## Putative nuclease OPG089 (OPG089) in Vaccinia virus

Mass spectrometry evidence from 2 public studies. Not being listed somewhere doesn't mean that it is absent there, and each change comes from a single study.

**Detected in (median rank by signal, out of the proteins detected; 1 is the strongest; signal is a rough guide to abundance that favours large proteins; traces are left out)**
HFFF-TERT fibroblasts (Homo sapiens with Vaccinia virus) [rank 1900 of 7200 (1 study)]

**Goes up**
human HFFF-TERT fibroblasts | vaccinia virus 4 h vs 18 h mock | 6.1-fold (n=3)
human HFFF-TERT fibroblasts | vaccinia virus 6 h vs 18 h mock | 13-fold (n=3)
human HFFF-TERT fibroblasts | vaccinia virus 8 h vs 18 h mock | 14-fold (n=3)
human HFFF-TERT fibroblasts | vaccinia virus 12 h vs 18 h mock | 14-fold (n=3); this study has 3 more such comparisons
human PANC-1 pancreatic carcinoma cells | vvDD-IL15 vaccinia virus infection vs mock | 6.5-fold (n=4)
human PANC-1 pancreatic carcinoma cells | vvDD-IL2 vaccinia virus infection vs mock | 5.4-fold (n=4)

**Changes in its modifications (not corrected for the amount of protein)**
S8 phosphorylation (Q80HX0): human PANC-1 pancreatic carcinoma cells | vvDD-IL2 vaccinia virus infection vs mock | 4-fold higher (n=4)